Phosphosite changes in human NCI-H358 lung cancer cells after 72 h of MRTX1257 [1-205 of 1230]

NCI-H358 non-small cell lung carcinoma cells carry a KRAS G12C mutation. MRTX1257 is a covalent inhibitor selective for this mutant that traps KRAS in its inactive state and suppresses downstream ERK signalling. Cells were treated with 20 nM MRTX1257 or DMSO for 72 hours before phosphopeptide enrichment and isobaric-tag quantification.

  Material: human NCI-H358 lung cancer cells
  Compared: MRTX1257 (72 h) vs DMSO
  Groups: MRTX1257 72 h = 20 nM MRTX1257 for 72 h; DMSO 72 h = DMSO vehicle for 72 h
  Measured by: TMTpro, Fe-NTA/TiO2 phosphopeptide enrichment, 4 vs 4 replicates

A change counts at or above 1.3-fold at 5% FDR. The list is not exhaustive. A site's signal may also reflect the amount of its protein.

Of 10439 phosphorylation sites tested, 627 were higher and 603 lower in “MRTX1257 72 h” than in “DMSO 72 h”.

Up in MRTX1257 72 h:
  MAP2 T1616 – Microtubule-associated protein 2 [P11137] — 5.4-fold, 4/4 agree
  SLC4A4 S233 – Electrogenic sodium bicarbonate cotransporter 1 [Q9Y6R1] — 4.8-fold, 4/4 agree
  SYNPO2 S226 – Synaptopodin-2 [Q9UMS6] — 4.8-fold, 4/4 agree
  FGD3 S128 – FYVE, RhoGEF and PH domain-containing protein 3 [Q5JSP0] — 4.4-fold, 4/4 agree
  EVPL S904 – Envoplakin [Q92817] — 4.2-fold, 4/4 agree
  BNIP3 T72 – BCL2/adenovirus E1B 19 kDa protein-interacting protein 3 [Q12983] — 3.9-fold, 4/4 agree
  LIMCH1 S217 – LIM and calponin homology domains-containing protein 1 [Q9UPQ0] — 3.8-fold, 4/4 agree
  ARHGEF17 S930 – Rho guanine nucleotide exchange factor 17 [Q96PE2] — 3.7-fold, 4/4 agree
  ARHGEF17 S929 – Rho guanine nucleotide exchange factor 17 [Q96PE2] — 3.4-fold, 4/4 agree
  MAP2 S1790 – Microtubule-associated protein 2 [P11137] — 3.4-fold, 4/4 agree
  MAP2 T1649 – Microtubule-associated protein 2 [P11137] — 3.3-fold, 4/4 agree
  MAP2 T1628 – Microtubule-associated protein 2 [P11137] — 3.2-fold, 4/4 agree
  LIMCH1 S670 – LIM and calponin homology domains-containing protein 1 [Q9UPQ0] — 3.2-fold, 4/4 agree
  SYNPO2 S902 – Synaptopodin-2 [Q9UMS6] — 3.2-fold, 4/4 agree
  MAP2 T1619 – Microtubule-associated protein 2 [P11137] — 3.2-fold, 4/4 agree
  FGD3 S547 – FYVE, RhoGEF and PH domain-containing protein 3 [Q5JSP0] — 3.1-fold, 4/4 agree
  ABLIM2 S364 – Actin-binding LIM protein 2 [Q6H8Q1] — 3.1-fold, 4/4 agree
  GPRC5A S292 – Retinoic acid-induced protein 3 [Q8NFJ5] — 3.1-fold, 4/4 agree
  PAM S946 – Peptidyl-glycine alpha-amidating monooxygenase [P19021] — 3-fold, 4/4 agree
  LIMCH1 T724 – LIM and calponin homology domains-containing protein 1 [Q9UPQ0] — 3-fold, 4/4 agree
  GPRC5A Y347 – Retinoic acid-induced protein 3 [Q8NFJ5] — 3-fold, 4/4 agree
  LIMCH1 S192 – LIM and calponin homology domains-containing protein 1 [Q9UPQ0] — 3-fold, 4/4 agree
  TP53I11 S14 – Tumor protein p53-inducible protein 11 [O14683] — 2.9-fold, 4/4 agree
  SRGAP3 S874 – SLIT-ROBO Rho GTPase-activating protein 3 [O43295] — 2.9-fold, 4/4 agree
  EVPL S2025 – Envoplakin [Q92817] — 2.9-fold, 4/4 agree
  TPPP S160 – Tubulin polymerization-promoting protein [O94811] — 2.9-fold, 4/4 agree
  LIMCH1 S718 – LIM and calponin homology domains-containing protein 1 [Q9UPQ0] — 2.8-fold, 4/4 agree
  LIMCH1 S601 – LIM and calponin homology domains-containing protein 1 [Q9UPQ0] — 2.8-fold, 4/4 agree
  SCAF1 S614 – Splicing factor, arginine/serine-rich 19 [Q9H7N4] — 2.8-fold, 4/4 agree
  PXN S250 – Paxillin [P49023] — 2.7-fold, 4/4 agree
  COBL S234 – Protein cordon-bleu [O75128] — 2.7-fold, 4/4 agree
  LIMCH1 S303 – LIM and calponin homology domains-containing protein 1 [Q9UPQ0] — 2.7-fold, 4/4 agree
  FBXW8 S83 – F-box/WD repeat-containing protein 8 [Q8N3Y1] — 2.7-fold, 4/4 agree
  ABLIM1 S426 – Actin-binding LIM protein 1 [O14639] — 2.7-fold, 4/4 agree
  HOPX S70 – Homeodomain-only protein [Q9BPY8] — 2.7-fold, 4/4 agree
  MAP2 S1353 – Microtubule-associated protein 2 [P11137] — 2.6-fold, 4/4 agree
  HID1 S648 – Protein HID1 [Q8IV36] — 2.6-fold, 4/4 agree
  CLSPN S1289 – Claspin [Q9HAW4] — 2.6-fold, 4/4 agree
  S1PR2 S333 – Sphingosine 1-phosphate receptor 2 [O95136] — 2.6-fold, 4/4 agree
  SCEL T397 – Sciellin [O95171] — 2.6-fold, 4/4 agree
  LZTS3 T648 – Leucine zipper putative tumor suppressor 3 [O60299] — 2.6-fold, 4/4 agree
  AHNAK S5870 – Neuroblast differentiation-associated protein AHNAK [Q09666] — 2.5-fold, 4/4 agree
  SYNE2 S4108 – Nesprin-2 [Q8WXH0] — 2.5-fold, 4/4 agree
  AKAP17A S640 – A-kinase anchor protein 17A [Q02040] — 2.5-fold, 4/4 agree
  SIK2 S534 – Serine/threonine-protein kinase SIK2 [Q9H0K1] — 2.5-fold, 4/4 agree
  ADGRL2 S1430 – Adhesion G protein-coupled receptor L2 [O95490] — 2.5-fold, 4/4 agree
  ZSWIM8 S1130 – Zinc finger SWIM domain-containing protein 8 [A7E2V4] — 2.5-fold, 4/4 agree
  SHANK2 S473 – SH3 and multiple ankyrin repeat domains protein 2 [Q9UPX8] — 2.5-fold, 4/4 agree
  NFIB S265 – Nuclear factor 1 B-type [O00712] — 2.5-fold, 4/4 agree
  CCNE2 S21 – G1/S-specific cyclin-E2 [O96020] — 2.5-fold, 4/4 agree
  SARG S532 – Specifically androgen-regulated gene protein [Q9BW04] — 2.5-fold, 4/4 agree
  CLSPN S83 – Claspin [Q9HAW4] — 2.5-fold, 4/4 agree
  HID1 S653 – Protein HID1 [Q8IV36] — 2.5-fold, 4/4 agree
  PARD3B S1184 – Partitioning defective 3 homolog B [Q8TEW8] — 2.5-fold, 4/4 agree
  SHANK2 S475 – SH3 and multiple ankyrin repeat domains protein 2 [Q9UPX8] — 2.4-fold, 4/4 agree
  PDCD4 S94 – Programmed cell death protein 4 [Q53EL6] — 2.4-fold, 4/4 agree
  TGOLN2 S298 – Trans-Golgi network integral membrane protein 2 [O43493] — 2.4-fold, 4/4 agree
  PDLIM2 S178 – PDZ and LIM domain protein 2 [Q96JY6] — 2.4-fold, 4/4 agree
  DAGLA T1023 – Diacylglycerol lipase-alpha [Q9Y4D2] — 2.4-fold, 4/4 agree
  SRRM2 S937 – Serine/arginine repetitive matrix protein 2 [Q9UQ35] — 2.4-fold, 4/4 agree
  LIMCH1 S973 – LIM and calponin homology domains-containing protein 1 [Q9UPQ0] — 2.4-fold, 4/4 agree
  SIPA1L3 S1254 – Signal-induced proliferation-associated 1-like protein 3 [O60292] — 2.4-fold, 4/4 agree
  TOR1AIP1 S79 – Torsin-1A-interacting protein 1 [Q5JTV8] — 2.4-fold, 4/4 agree
  SARG T535 – Specifically androgen-regulated gene protein [Q9BW04] — 2.3-fold, 4/4 agree
  C1orf216 S126 – UPF0500 protein C1orf216 [Q8TAB5] — 2.3-fold, 4/4 agree
  LIMCH1 S169 – LIM and calponin homology domains-containing protein 1 [Q9UPQ0] — 2.3-fold, 4/4 agree
  ATAD2 S342 – ATPase family AAA domain-containing protein 2 [Q6PL18] — 2.3-fold, 4/4 agree
  LIMCH1 S256 – LIM and calponin homology domains-containing protein 1 [Q9UPQ0] — 2.3-fold, 4/4 agree
  ARHGAP29 T1010 – Rho GTPase-activating protein 29 [Q52LW3] — 2.3-fold, 4/4 agree
  DTL S478 – Denticleless protein homolog [Q9NZJ0] — 2.3-fold, 4/4 agree
  C6orf132 S736 – Uncharacterized protein C6orf132 [Q5T0Z8] — 2.3-fold, 4/4 agree
  MYH14 T1462 – Myosin-14 [Q7Z406] — 2.2-fold, 4/4 agree
  ABLIM1 S452 – Actin-binding LIM protein 1 [O14639] — 2.2-fold, 4/4 agree
  LIMCH1 S231 – LIM and calponin homology domains-containing protein 1 [Q9UPQ0] — 2.2-fold, 4/4 agree
  MTDH S568 – Protein LYRIC [Q86UE4] — 2.2-fold, 4/4 agree
  LIMCH1 S297 – LIM and calponin homology domains-containing protein 1 [Q9UPQ0] — 2.2-fold, 4/4 agree
  LEO1 S220 – RNA polymerase-associated protein LEO1 [Q8WVC0] — 2.2-fold, 4/4 agree
  FYTTD1 S23 – UAP56-interacting factor [Q96QD9] — 2.2-fold, 4/4 agree
  ATP8A1 S29 – Phospholipid-transporting ATPase IA [Q9Y2Q0] — 2.2-fold, 4/4 agree
  PARD3B S1084 – Partitioning defective 3 homolog B [Q8TEW8] — 2.2-fold, 4/4 agree
  ERBB2 T1166 – Receptor tyrosine-protein kinase erbB-2 [P04626] — 2.2-fold, 4/4 agree
  PLEKHA7 S484 – Pleckstrin homology domain-containing family A member 7 [Q6IQ23] — 2.1-fold, 4/4 agree
  DACH1 S519 – Dachshund homolog 1 [Q9UI36] — 2.1-fold, 4/4 agree
  MAP2 T427 – Microtubule-associated protein 2 [P11137] — 2.1-fold, 4/4 agree
  MAGED1 S322 – Melanoma-associated antigen D1 [Q9Y5V3] — 2.1-fold, 4/4 agree
  GPRC5A S345 – Retinoic acid-induced protein 3 [Q8NFJ5] — 2.1-fold, 4/4 agree
  MAP2 S285 – Microtubule-associated protein 2 [P11137] — 2.1-fold, 4/4 agree
  ACIN1 S657 – Apoptotic chromatin condensation inducer in the nucleus [Q9UKV3] — 2.1-fold, 4/4 agree
  MAP3K3 S355 – Mitogen-activated protein kinase kinase kinase 3 [Q99759] — 2.1-fold, 4/4 agree
  LIMCH1 S875 – LIM and calponin homology domains-containing protein 1 [Q9UPQ0] — 2.1-fold, 4/4 agree
  PDHA1 S232 – Pyruvate dehydrogenase E1 component subunit alpha, somatic form, mitochondrial [P08559] — 2.1-fold, 4/4 agree
  SRSF2 S191 – Serine/arginine-rich splicing factor 2 [Q01130] — 2.1-fold, 4/4 agree
  PBXIP1 S43 – Pre-B-cell leukemia transcription factor-interacting protein 1 [Q96AQ6] — 2.1-fold, 4/4 agree
  ZRANB2 S280 – Zinc finger Ran-binding domain-containing protein 2 [O95218] — 2.1-fold, 4/4 agree
  PLEKHG4B T432 – Pleckstrin homology domain-containing family G member 4B [Q96PX9] — 2.1-fold, 4/4 agree
  PHACTR2 S237 – Phosphatase and actin regulator 2 [O75167] — 2.1-fold, 4/4 agree
  PLEKHA7 S485 – Pleckstrin homology domain-containing family A member 7 [Q6IQ23] — 2.1-fold, 4/4 agree
  GLCCI1 S172 – Glucocorticoid-induced transcript 1 protein [Q86VQ1] — 2.1-fold, 4/4 agree
  FNDC3B S208 – Fibronectin type III domain-containing protein 3B [Q53EP0] — 2.1-fold, 4/4 agree
  COBL S235 – Protein cordon-bleu [O75128] — 2.1-fold, 4/4 agree
  RPL12 S38 – Large ribosomal subunit protein uL11 [P30050] — 2.1-fold, 4/4 agree
  HABP4 S108 – Intracellular hyaluronan-binding protein 4 [Q5JVS0] — 2-fold, 4/4 agree
  DTL S679 – Denticleless protein homolog [Q9NZJ0] — 2-fold, 4/4 agree

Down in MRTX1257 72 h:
  DDIT3 S111 – DNA damage-inducible transcript 3 protein [P35638] — 6.4-fold, 4/4 agree
  COL17A1 S76 – Collagen alpha-1(XVII) chain [Q9UMD9] — 4.6-fold, 3/3 agree
  PPP1R15A S145 – Protein phosphatase 1 regulatory subunit 15A [O75807] — 3.8-fold, 4/4 agree
  ARHGEF2 S645 – Rho guanine nucleotide exchange factor 2 [Q92974] — 3.3-fold, 4/4 agree
  SLC20A1 S335 – Sodium-dependent phosphate transporter 1 [Q8WUM9] — 3.2-fold, 4/4 agree
  EPHA2 Y594 – Ephrin type-A receptor 2 [P29317] — 3-fold, 4/4 agree
  XPO5 S416 – Exportin-5 [Q9HAV4] — 3-fold, 4/4 agree
  SLC4A7 S84 – Sodium bicarbonate cotransporter 3 [Q9Y6M7] — 2.8-fold, 4/4 agree
  APRT S30 – Adenine phosphoribosyltransferase [P07741] — 2.8-fold, 4/4 agree
  LRRFIP1 S714 – Leucine-rich repeat flightless-interacting protein 1 [Q32MZ4] — 2.7-fold, 4/4 agree
  SUZ12 S558 – Polycomb protein SUZ12 [Q15022] — 2.6-fold, 4/4 agree
  FASN T2204 – Fatty acid synthase [P49327] — 2.6-fold, 4/4 agree
  SH3PXD2A S547 – SH3 and PX domain-containing protein 2A [Q5TCZ1] — 2.6-fold, 4/4 agree
  AMMECR1 S16 – Nuclear protein AMMECR1 [Q9Y4X0] — 2.6-fold, 4/4 agree
  GEM S23 – GTP-binding protein GEM [P55040] — 2.5-fold, 4/4 agree
  FLII S856 – Protein flightless-1 homolog [Q13045] — 2.5-fold, 4/4 agree
  SPAG9 T330 – C-Jun-amino-terminal kinase-interacting protein 4 [O60271] — 2.4-fold, 4/4 agree
  HMGA1 S8 – High mobility group protein HMG-I/HMG-Y [P17096] — 2.4-fold, 4/4 agree
  JCAD S1281 – Junctional cadherin 5-associated protein [Q9P266] — 2.4-fold, 4/4 agree
  UBR4 T1761 – E3 ubiquitin-protein ligase UBR4 [Q5T4S7] — 2.4-fold, 4/4 agree
  KIF21B S1149 – Kinesin-like protein KIF21B [O75037] — 2.4-fold, 4/4 agree
  LPCAT2 S530 – Lysophosphatidylcholine acyltransferase 2 [Q7L5N7] — 2.4-fold, 4/4 agree
  CD274 S283 – Programmed cell death 1 ligand 1 [Q9NZQ7] — 2.4-fold, 4/4 agree
  TRRAP S2077 – Transformation/transcription domain-associated protein [Q9Y4A5] — 2.4-fold, 4/4 agree
  DYNC1LI1 S516 – Cytoplasmic dynein 1 light intermediate chain 1 [Q9Y6G9] — 2.4-fold, 4/4 agree
  EHBP1 S1058 – EH domain-binding protein 1 [Q8NDI1] — 2.3-fold, 4/4 agree
  RASA1 S831 – Ras GTPase-activating protein 1 [P20936] — 2.3-fold, 4/4 agree
  EHBP1 S649 – EH domain-binding protein 1 [Q8NDI1] — 2.3-fold, 4/4 agree
  AJUBA S137 – LIM domain-containing protein ajuba [Q96IF1] — 2.3-fold, 4/4 agree
  CCDC88A S1702 – Girdin [Q3V6T2] — 2.3-fold, 4/4 agree
  EIF4B S93 – Eukaryotic translation initiation factor 4B [P23588] — 2.3-fold, 4/4 agree
  SLC4A7 S1213 – Sodium bicarbonate cotransporter 3 [Q9Y6M7] — 2.3-fold, 4/4 agree
  EHBP1 T694 – EH domain-binding protein 1 [Q8NDI1] — 2.2-fold, 4/4 agree
  EPHA2 S901 – Ephrin type-A receptor 2 [P29317] — 2.2-fold, 4/4 agree
  TCOF1 S328 – Treacle protein [Q13428] — 2.2-fold, 4/4 agree
  EHBP1 S1035 – EH domain-binding protein 1 [Q8NDI1] — 2.2-fold, 4/4 agree
  NCAPG S674 – Condensin complex subunit 3 [Q9BPX3] — 2.2-fold, 4/4 agree
  SH3PXD2A S1017 – SH3 and PX domain-containing protein 2A [Q5TCZ1] — 2.2-fold, 4/4 agree
  RTN4 S991 – Reticulon-4 [Q9NQC3] — 2.2-fold, 4/4 agree
  UBR4 S1760 – E3 ubiquitin-protein ligase UBR4 [Q5T4S7] — 2.1-fold, 4/4 agree
  RPA2 S174 – Replication protein A 32 kDa subunit [P15927] — 2.1-fold, 4/4 agree
  SMC4 S41 – Structural maintenance of chromosomes protein 4 [Q9NTJ3] — 2.1-fold, 4/4 agree
  MAP1B S614 – Microtubule-associated protein 1B [P46821] — 2.1-fold, 4/4 agree
  ARHGEF2 S782 – Rho guanine nucleotide exchange factor 2 [Q92974] — 2.1-fold, 4/4 agree
  LRRFIP1 S733 – Leucine-rich repeat flightless-interacting protein 1 [Q32MZ4] — 2.1-fold, 4/4 agree
  NCAPH S28 – Condensin complex subunit 2 [Q15003] — 2.1-fold, 4/4 agree
  TMPO S433 – Lamina-associated polypeptide 2, isoform alpha [P42166] — 2.1-fold, 4/4 agree
  EHBP1 S751 – EH domain-binding protein 1 [Q8NDI1] — 2.1-fold, 4/4 agree
  SPAG9 S332 – C-Jun-amino-terminal kinase-interacting protein 4 [O60271] — 2.1-fold, 4/4 agree
  EEF2 S279 – Elongation factor 2 [P13639] — 2.1-fold, 4/4 agree
  RIN1 S292 – Ras and Rab interactor 1 [Q13671] — 2.1-fold, 4/4 agree
  ADAM19 T779 – Disintegrin and metalloproteinase domain-containing protein 19 [Q9H013] — 2.1-fold, 4/4 agree
  CCDC88A S1652 – Girdin [Q3V6T2] — 2-fold, 4/4 agree
  MAP1B S1312 – Microtubule-associated protein 1B [P46821] — 2-fold, 4/4 agree
  PHIP Y1316 – PH-interacting protein [Q8WWQ0] — 2-fold, 4/4 agree
  FOSL1 S74 – Fos-related antigen 1 [P15407] — 2-fold, 4/4 agree
  SHMT2 S266 – Serine hydroxymethyltransferase, mitochondrial [P34897] — 2-fold, 4/4 agree
  BCAR3 S375 – Breast cancer anti-estrogen resistance protein 3 [O75815] — 2-fold, 4/4 agree
  TIAM1 S358 – Rho guanine nucleotide exchange factor TIAM1 [Q13009] — 2-fold, 4/4 agree
  UBE2O S896 – (E3-independent) E2 ubiquitin-conjugating enzyme [Q9C0C9] — 2-fold, 4/4 agree
  JPT1 S87 – Jupiter microtubule associated homolog 1 [Q9UK76] — 2-fold, 4/4 agree
  PPID S198 – Peptidyl-prolyl cis-trans isomerase D [Q08752] — 2-fold, 4/4 agree
  ARHGEF2 S142 – Rho guanine nucleotide exchange factor 2 [Q92974] — 2-fold, 4/4 agree
  ITGB4 S1696 – Integrin beta-4 [P16144] — 2-fold, 4/4 agree
  MARCKS S101 – Myristoylated alanine-rich C-kinase substrate [P29966] — 2-fold, 4/4 agree
  TCOF1 S1410 – Treacle protein [Q13428] — 2-fold, 4/4 agree
  PPM1G S201 – Protein phosphatase 1G [O15355] — 2-fold, 4/4 agree
  CCT4 S381 – T-complex protein 1 subunit delta [P50991] — 2-fold, 4/4 agree
  NES S680 – Nestin [P48681] — 2-fold, 4/4 agree
  DNMBP S659 – Dynamin-binding protein [Q6XZF7] — 2-fold, 4/4 agree
  SLC1A5 S535 – Neutral amino acid transporter B(0) [Q15758] — 2-fold, 4/4 agree
  FASN T976 – Fatty acid synthase [P49327] — 2-fold, 4/4 agree
  FHOD1 S523 – FH1/FH2 domain-containing protein 1 [Q9Y613] — 2-fold, 4/4 agree
  USP10 S365 – Ubiquitin carboxyl-terminal hydrolase 10 [Q14694] — 2-fold, 4/4 agree
  EIF3F S258 – Eukaryotic translation initiation factor 3 subunit F [O00303] — 2-fold, 4/4 agree
  WDR62 S1228 – WD repeat-containing protein 62 [O43379] — 2-fold, 4/4 agree
  USP10 S547 – Ubiquitin carboxyl-terminal hydrolase 10 [Q14694] — 2-fold, 4/4 agree
  CTPS1 S575 – CTP synthase 1 [P17812] — 1.9-fold, 4/4 agree
  DNMBP S1436 – Dynamin-binding protein [Q6XZF7] — 1.9-fold, 4/4 agree
  EEF1B2 S8 – Elongation factor 1-beta [P24534] — 1.9-fold, 4/4 agree
  SLX4 S601 – Structure-specific endonuclease subunit SLX4 [Q8IY92] — 1.9-fold, 4/4 agree
  MUS81 S95 – Structure-specific endonuclease subunit MUS81 [Q96NY9] — 1.9-fold, 4/4 agree
  HMGA1 S44 – High mobility group protein HMG-I/HMG-Y [P17096] — 1.9-fold, 4/4 agree
  ADGRE5 S831 – Adhesion G protein-coupled receptor E5 [P48960] — 1.9-fold, 4/4 agree
  FRMD4B S628 – FERM domain-containing protein 4B [Q9Y2L6] — 1.9-fold, 4/4 agree
  ARHGEF2 S696 – Rho guanine nucleotide exchange factor 2 [Q92974] — 1.9-fold, 4/4 agree
  ERCC6L S1069 – DNA excision repair protein ERCC-6-like [Q2NKX8] — 1.9-fold, 4/4 agree
  KIF15 S1141 – Kinesin-like protein KIF15 [Q9NS87] — 1.9-fold, 4/4 agree
  DBN1 S339 – Drebrin [Q16643] — 1.9-fold, 4/4 agree
  STIP1 S481 – Stress-induced-phosphoprotein 1 [P31948] — 1.9-fold, 4/4 agree
  PTPN12 S673 – Tyrosine-protein phosphatase non-receptor type 12 [Q05209] — 1.9-fold, 4/4 agree
  TOP2A S1247 – DNA topoisomerase 2-alpha [P11388] — 1.9-fold, 4/4 agree
  MCM2 S381 – DNA replication licensing factor MCM2 [P49736] — 1.9-fold, 4/4 agree
  CLASP1 S1530 – CLIP-associating protein 1 [Q7Z460] — 1.9-fold, 4/4 agree
  RTN4 S107 – Reticulon-4 [Q9NQC3] — 1.9-fold, 4/4 agree
  TOPBP1 S1504 – DNA topoisomerase 2-binding protein 1 [Q92547] — 1.9-fold, 4/4 agree
  ARHGEF2 T175 – Rho guanine nucleotide exchange factor 2 [Q92974] — 1.9-fold, 4/4 agree
  SORBS1 S89 – Sorbin and SH3 domain-containing protein 1 [Q9BX66] — 1.9-fold, 4/4 agree
  GRWD1 S344 – Glutamate-rich WD repeat-containing protein 1 [Q9BQ67] — 1.9-fold, 4/4 agree
  MDC1 S955 – Mediator of DNA damage checkpoint protein 1 [Q14676] — 1.9-fold, 4/4 agree
  CEP170 S881 – Centrosomal protein of 170 kDa [Q5SW79] — 1.9-fold, 4/4 agree
  ERCC6L Y949 – DNA excision repair protein ERCC-6-like [Q2NKX8] — 1.9-fold, 4/4 agree

Multiple sites on LIMCH1 and MAP2 rise, as do sites on the actin-associated proteins SYNPO2 and ABLIM2. Among the falling sites are DDIT3 (CHOP) S111 and PPP1R15A (GADD34) S145, both from the integrated stress response. Phosphosite values were not adjusted for protein abundance, so longer treatment may mix expression changes into the site-level differences.